## CHLRE_01g047800v5, Uncharacterized protein, Chlamydomonas reinhardtii

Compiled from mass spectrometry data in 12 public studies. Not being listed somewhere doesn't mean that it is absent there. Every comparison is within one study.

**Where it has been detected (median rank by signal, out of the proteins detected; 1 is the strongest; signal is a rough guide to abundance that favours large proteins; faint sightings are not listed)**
- cultured cells: #830 of 2600 (11 studies, middle half 680 to 1000)

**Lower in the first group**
- very low CO2 (24 h) vs high CO2, in wild type — Chlamydomonas reinhardtii CC-4349 cells grown photoautotrophically — 1.6× (n=6)

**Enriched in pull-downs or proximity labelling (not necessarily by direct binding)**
- uL5c-HA pull-down vs untagged control, both after 15 min at 40 °C — anti-HA pull-downs of plastid ribosomes (uL5c-HA) from Chlamydomonas reinhardtii CC-1690 cells vs anti-HA pull-downs from Chlamydomonas reinhardtii CC-1690 cells without HA-tagged protein — 51× (n=3)
- uL5c-HA pull-down vs untagged control, both after 180 min at 40 °C — anti-HA pull-downs of plastid ribosomes (uL5c-HA) from Chlamydomonas reinhardtii CC-1690 cells vs anti-HA pull-downs from Chlamydomonas reinhardtii CC-1690 cells without HA-tagged protein — 61× (n=3)